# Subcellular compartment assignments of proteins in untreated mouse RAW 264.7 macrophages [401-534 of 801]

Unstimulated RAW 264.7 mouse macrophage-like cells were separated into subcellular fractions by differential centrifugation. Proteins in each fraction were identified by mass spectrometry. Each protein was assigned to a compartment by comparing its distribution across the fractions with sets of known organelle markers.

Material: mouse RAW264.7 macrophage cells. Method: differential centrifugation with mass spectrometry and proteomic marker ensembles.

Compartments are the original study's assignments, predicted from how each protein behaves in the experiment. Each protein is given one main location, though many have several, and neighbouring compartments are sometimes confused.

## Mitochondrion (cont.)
{"Symbol": "Hibadh", "Protein name": "3-hydroxyisobutyrate dehydrogenase, mitochondrial", "Note": ""}
{"Symbol": "Hibch", "Protein name": "3-hydroxyisobutyryl-CoA hydrolase, mitochondrial", "Note": ""}
{"Symbol": "Hk2", "Protein name": "Hexokinase-2", "Note": ""}
{"Symbol": "Hsd17b8", "Protein name": "(3R)-3-hydroxyacyl-CoA dehydrogenase", "Note": ""}
{"Symbol": "Hspa9", "Protein name": "Stress-70 protein, mitochondrial", "Note": ""}
{"Symbol": "Hspd1", "Protein name": "60 kDa heat shock protein, mitochondrial", "Note": ""}
{"Symbol": "Hspe1", "Protein name": "10 kDa heat shock protein, mitochondrial", "Note": ""}
{"Symbol": "Htra2", "Protein name": "Serine protease HTRA2, mitochondrial", "Note": ""}
{"Symbol": "Iars2", "Protein name": "Isoleucine--tRNA ligase, mitochondrial", "Note": ""}
{"Symbol": "Idh2", "Protein name": "Isocitrate dehydrogenase [NADP], mitochondrial", "Note": ""}
{"Symbol": "Idh3a", "Protein name": "Isocitrate dehydrogenase [NAD] subunit alpha, mitochondrial", "Note": ""}
{"Symbol": "Idh3b", "Protein name": "Isocitrate dehydrogenase [NAD] subunit, mitochondrial", "Note": ""}
{"Symbol": "Idh3g", "Protein name": "Isocitrate dehydrogenase [NAD] subunit gamma 1, mitochondrial", "Note": ""}
{"Symbol": "Immt", "Protein name": "MICOS complex subunit Mic60", "Note": ""}
{"Symbol": "Ivd", "Protein name": "Isovaleryl-CoA dehydrogenase, mitochondrial", "Note": ""}
{"Symbol": "L2hgdh", "Protein name": "L-2-hydroxyglutarate dehydrogenase, mitochondrial", "Note": ""}
{"Symbol": "Lactb", "Protein name": "Serine beta-lactamase-like protein LACTB, mitochondrial", "Note": ""}
{"Symbol": "Lap3", "Protein name": "Cytosol aminopeptidase", "Note": "annotated in UniProt as cytoplasm"}
{"Symbol": "Letm1", "Protein name": "Mitochondrial proton/calcium exchanger protein", "Note": ""}
{"Symbol": "Lnpep", "Protein name": "Leucyl-cystinyl aminopeptidase", "Note": "annotated in UniProt as cell membrane and endomembrane system"}
{"Symbol": "Lonp1", "Protein name": "Lon protease homolog, mitochondrial", "Note": ""}
{"Symbol": "Lrpprc", "Protein name": "Leucine-rich PPR motif-containing protein, mitochondrial", "Note": ""}
{"Symbol": "Maoa", "Protein name": "Amine oxidase [flavin-containing] A", "Note": ""}
{"Symbol": "Mccc2", "Protein name": "Methylcrotonoyl-CoA carboxylase beta chain, mitochondrial", "Note": ""}
{"Symbol": "Mcub", "Protein name": "Calcium uniporter regulatory subunit MCUb, mitochondrial", "Note": ""}
{"Symbol": "Mdh2", "Protein name": "Malate dehydrogenase, mitochondrial", "Note": ""}
{"Symbol": "Me2", "Protein name": "NAD-dependent malic enzyme, mitochondrial", "Note": ""}
{"Symbol": "Mecr", "Protein name": "Enoyl-[acyl-carrier-protein] reductase, mitochondrial", "Note": ""}
{"Symbol": "Mgat1", "Protein name": "Alpha-1,3-mannosyl-glycoprotein 2-beta-N-acetylglucosaminyltransferase", "Note": "annotated in UniProt as Golgi and cytoplasm"}
{"Symbol": "Micu2", "Protein name": "Calcium uptake protein 2, mitochondrial", "Note": ""}
{"Symbol": "Mrpl13", "Protein name": "Large ribosomal subunit protein uL13m", "Note": ""}
{"Symbol": "Mrpl15", "Protein name": "Large ribosomal subunit protein uL15m", "Note": ""}
{"Symbol": "Mrpl16", "Protein name": "Large ribosomal subunit protein uL16m", "Note": ""}
{"Symbol": "Mrpl18", "Protein name": "Large ribosomal subunit protein uL18m", "Note": ""}
{"Symbol": "Mrpl2", "Protein name": "Large ribosomal subunit protein uL2m", "Note": ""}
{"Symbol": "Mrpl22", "Protein name": "Large ribosomal subunit protein uL22m", "Note": ""}
{"Symbol": "Mrpl23", "Protein name": "Large ribosomal subunit protein uL23m", "Note": ""}
{"Symbol": "Mrpl37", "Protein name": "Large ribosomal subunit protein mL37", "Note": ""}
{"Symbol": "Mrpl38", "Protein name": "Large ribosomal subunit protein mL38", "Note": ""}
{"Symbol": "Mrpl39", "Protein name": "Large ribosomal subunit protein mL39", "Note": ""}
{"Symbol": "Mrpl4", "Protein name": "Large ribosomal subunit protein uL4m", "Note": ""}
{"Symbol": "Mrpl46", "Protein name": "Large ribosomal subunit protein mL46", "Note": ""}
{"Symbol": "Mrps18a", "Protein name": "Large ribosomal subunit protein mL66", "Note": ""}
{"Symbol": "Mrps2", "Protein name": "Small ribosomal subunit protein uS2m", "Note": ""}
{"Symbol": "Mrps22", "Protein name": "Small ribosomal subunit protein mS22", "Note": ""}
{"Symbol": "Mrps26", "Protein name": "Small ribosomal subunit protein mS26", "Note": ""}
{"Symbol": "Mrps27", "Protein name": "Small ribosomal subunit protein mS27", "Note": ""}
{"Symbol": "Mrps30", "Protein name": "Large ribosomal subunit protein mL65", "Note": ""}
{"Symbol": "Mrps31", "Protein name": "Small ribosomal subunit protein mS31", "Note": ""}
{"Symbol": "Mrps35", "Protein name": "Small ribosomal subunit protein mS35", "Note": ""}
{"Symbol": "Mrps5", "Protein name": "Small ribosomal subunit protein uS5m", "Note": ""}
{"Symbol": "Mrps7", "Protein name": "Small ribosomal subunit protein uS7m", "Note": ""}
{"Symbol": "Mtarc2", "Protein name": "Mitochondrial amidoxime reducing component 2", "Note": ""}
{"Symbol": "Mtch2", "Protein name": "Mitochondrial carrier homolog 2", "Note": ""}
{"Symbol": "Mtco2", "Protein name": "Cytochrome c oxidase subunit 2", "Note": ""}
{"Symbol": "Mthfd2", "Protein name": "Bifunctional methylenetetrahydrofolate dehydrogenase/cyclohydrolase, mitochondrial", "Note": ""}
{"Symbol": "Mtnd4", "Protein name": "NADH-ubiquinone oxidoreductase chain 4", "Note": ""}
{"Symbol": "Mtnd5", "Protein name": "NADH-ubiquinone oxidoreductase chain 5", "Note": ""}
{"Symbol": "Mtx2", "Protein name": "Metaxin-2", "Note": ""}
{"Symbol": "Naxd", "Protein name": "ATP-dependent (S)-NAD(P)H-hydrate dehydratase", "Note": ""}
{"Symbol": "Naxe", "Protein name": "NAD(P)H-hydrate epimerase", "Note": ""}
{"Symbol": "Ndufa10", "Protein name": "NADH dehydrogenase [ubiquinone] 1 alpha subcomplex subunit 10, mitochondrial", "Note": ""}
{"Symbol": "Ndufa13", "Protein name": "NADH dehydrogenase [ubiquinone] 1 alpha subcomplex subunit 13", "Note": ""}
{"Symbol": "Ndufa4", "Protein name": "Cytochrome c oxidase subunit NDUFA4", "Note": ""}
{"Symbol": "Ndufa9", "Protein name": "NADH dehydrogenase [ubiquinone] 1 alpha subcomplex subunit 9, mitochondrial", "Note": ""}
{"Symbol": "Ndufs1", "Protein name": "NADH-ubiquinone oxidoreductase 75 kDa subunit, mitochondrial", "Note": ""}
{"Symbol": "Ndufs2", "Protein name": "NADH dehydrogenase [ubiquinone] iron-sulfur protein 2, mitochondrial", "Note": ""}
{"Symbol": "Ndufs3", "Protein name": "NADH dehydrogenase [ubiquinone] iron-sulfur protein 3, mitochondrial", "Note": ""}
{"Symbol": "Ndufs4", "Protein name": "NADH dehydrogenase [ubiquinone] iron-sulfur protein 4, mitochondrial", "Note": ""}
{"Symbol": "Ndufs7", "Protein name": "NADH dehydrogenase [ubiquinone] iron-sulfur protein 7, mitochondrial", "Note": ""}
{"Symbol": "Ndufv1", "Protein name": "NADH dehydrogenase [ubiquinone] flavoprotein 1, mitochondrial", "Note": ""}
{"Symbol": "Ndufv2", "Protein name": "NADH dehydrogenase [ubiquinone] flavoprotein 2, mitochondrial", "Note": ""}
{"Symbol": "Nfs1", "Protein name": "Cysteine desulfurase", "Note": ""}
{"Symbol": "Nipsnap1", "Protein name": "Protein NipSnap homolog 1", "Note": ""}
{"Symbol": "Nipsnap3b", "Protein name": "Protein NipSnap homolog 3B", "Note": "annotated in UniProt as cytoplasm and cytosol"}
{"Symbol": "Nit2", "Protein name": "Omega-amidase NIT2", "Note": "annotated in UniProt as cytoplasm"}
{"Symbol": "Nnt", "Protein name": "NAD(P) transhydrogenase, mitochondrial", "Note": ""}
{"Symbol": "Nt5dc2", "Protein name": "5'-nucleotidase domain containing 2", "Note": ""}
{"Symbol": "Nt5dc3", "Protein name": "5'-nucleotidase domain-containing protein 3", "Note": ""}
{"Symbol": "Oat", "Protein name": "Ornithine aminotransferase, mitochondrial", "Note": ""}
{"Symbol": "Ogdh", "Protein name": "2-oxoglutarate dehydrogenase complex component E1", "Note": ""}
{"Symbol": "Oxa1l", "Protein name": "Mitochondrial inner membrane protein OXA1L", "Note": ""}
{"Symbol": "Oxct1", "Protein name": "Succinyl-CoA:3-ketoacid coenzyme A transferase 1, mitochondrial", "Note": ""}
{"Symbol": "Pcca", "Protein name": "Propionyl-CoA carboxylase alpha chain, mitochondrial", "Note": ""}
{"Symbol": "Pccb", "Protein name": "Propionyl-CoA carboxylase beta chain, mitochondrial", "Note": ""}
{"Symbol": "Pck2", "Protein name": "Phosphoenolpyruvate carboxykinase [GTP], mitochondrial", "Note": ""}
{"Symbol": "Pdha1", "Protein name": "Pyruvate dehydrogenase E1 component subunit alpha, somatic form, mitochondrial", "Note": ""}
{"Symbol": "Pdhb", "Protein name": "Pyruvate dehydrogenase E1 component subunit beta, mitochondrial", "Note": ""}
{"Symbol": "Pdhx", "Protein name": "Pyruvate dehydrogenase protein X component, mitochondrial", "Note": ""}
{"Symbol": "Pdk1", "Protein name": "[Pyruvate dehydrogenase (acetyl-transferring)] kinase isozyme 1, mitochondrial", "Note": ""}
{"Symbol": "Pdk3", "Protein name": "[Pyruvate dehydrogenase (acetyl-transferring)] kinase isozyme 3, mitochondrial", "Note": ""}
{"Symbol": "Pdp2", "Protein name": "[Pyruvate dehydrogenase [acetyl-transferring]]-phosphatase 2, mitochondrial", "Note": ""}
{"Symbol": "Pgam5", "Protein name": "Serine/threonine-protein phosphatase PGAM5, mitochondrial", "Note": ""}
{"Symbol": "Phb1", "Protein name": "Prohibitin 1", "Note": ""}
{"Symbol": "Phb2", "Protein name": "Prohibitin-2", "Note": ""}
{"Symbol": "Phyh", "Protein name": "Phytanoyl-CoA dioxygenase, peroxisomal", "Note": "annotated in UniProt as peroxisome"}
{"Symbol": "Pitrm1", "Protein name": "Presequence protease, mitochondrial", "Note": ""}
{"Symbol": "Pmpca", "Protein name": "Mitochondrial-processing peptidase subunit alpha", "Note": ""}
{"Symbol": "Pmpcb", "Protein name": "Mitochondrial-processing peptidase subunit beta", "Note": ""}
{"Symbol": "Poldip2", "Protein name": "Polymerase delta-interacting protein 2", "Note": ""}
{"Symbol": "Ppif", "Protein name": "Peptidyl-prolyl cis-trans isomerase F, mitochondrial", "Note": ""}
{"Symbol": "Prdx3", "Protein name": "Thioredoxin-dependent peroxide reductase, mitochondrial", "Note": ""}
{"Symbol": "Prdx5", "Protein name": "Peroxiredoxin-5, mitochondrial", "Note": ""}
{"Symbol": "Ptcd3", "Protein name": "Small ribosomal subunit protein mS39", "Note": ""}
{"Symbol": "Ptges2", "Protein name": "Prostaglandin E synthase 2", "Note": "annotated in UniProt as Golgi and nucleus"}
{"Symbol": "Pycr2", "Protein name": "Pyrroline-5-carboxylate reductase 2", "Note": ""}
{"Symbol": "Rars2", "Protein name": "Probable arginine--tRNA ligase, mitochondrial", "Note": ""}
{"Symbol": "Rhot1", "Protein name": "Mitochondrial Rho GTPase 1", "Note": ""}
{"Symbol": "Rhot2", "Protein name": "Mitochondrial Rho GTPase 2", "Note": ""}
{"Symbol": "Samm50", "Protein name": "Sorting and assembly machinery component 50 homolog", "Note": ""}
{"Symbol": "Sars2", "Protein name": "Serine--tRNA ligase, mitochondrial", "Note": ""}
{"Symbol": "Sdha", "Protein name": "Succinate dehydrogenase [ubiquinone] flavoprotein subunit, mitochondrial", "Note": ""}
{"Symbol": "Sdhb", "Protein name": "Succinate dehydrogenase [ubiquinone] iron-sulfur subunit, mitochondrial", "Note": ""}
{"Symbol": "Sfxn1", "Protein name": "Sideroflexin-1", "Note": ""}
{"Symbol": "Sfxn3", "Protein name": "Sideroflexin-3", "Note": ""}
{"Symbol": "Shmt2", "Protein name": "Serine hydroxymethyltransferase, mitochondrial", "Note": ""}
{"Symbol": "Slc25a1", "Protein name": "Tricarboxylate transport protein, mitochondrial", "Note": ""}
{"Symbol": "Slc25a10", "Protein name": "Mitochondrial dicarboxylate carrier", "Note": ""}
{"Symbol": "Slc25a11", "Protein name": "Mitochondrial 2-oxoglutarate/malate carrier protein", "Note": ""}
{"Symbol": "Slc25a12", "Protein name": "Electrogenic aspartate/glutamate antiporter SLC25A12, mitochondrial", "Note": ""}
{"Symbol": "Slc25a13", "Protein name": "Electrogenic aspartate/glutamate antiporter SLC25A13, mitochondrial", "Note": ""}
{"Symbol": "Slc25a22", "Protein name": "Mitochondrial glutamate carrier 1", "Note": ""}
{"Symbol": "Slc25a24", "Protein name": "Mitochondrial adenyl nucleotide antiporter SLC25A24", "Note": ""}
{"Symbol": "Slc25a3", "Protein name": "Solute carrier family 25 member 3", "Note": ""}
{"Symbol": "Slc25a4", "Protein name": "ADP/ATP translocase 1", "Note": ""}
{"Symbol": "Slc25a5", "Protein name": "ADP/ATP translocase 2", "Note": ""}
{"Symbol": "Sod2", "Protein name": "Superoxide dismutase [Mn], mitochondrial", "Note": ""}
{"Symbol": "Sqor", "Protein name": "Sulfide:quinone oxidoreductase, mitochondrial", "Note": ""}
{"Symbol": "Ssbp1", "Protein name": "Single-stranded DNA-binding protein, mitochondrial", "Note": ""}
{"Symbol": "Stoml2", "Protein name": "Stomatin-like protein 2, mitochondrial", "Note": ""}
{"Symbol": "Sucla2", "Protein name": "Succinate--CoA ligase [ADP-forming] subunit beta, mitochondrial", "Note": ""}
{"Symbol": "Suclg1", "Protein name": "Succinate--CoA ligase [ADP/GDP-forming] subunit alpha, mitochondrial", "Note": ""}
{"Symbol": "Suclg2", "Protein name": "Succinate--CoA ligase [GDP-forming] subunit beta, mitochondrial", "Note": ""}
{"Symbol": "Tbrg4", "Protein name": "FAST kinase domain-containing protein 4", "Note": ""}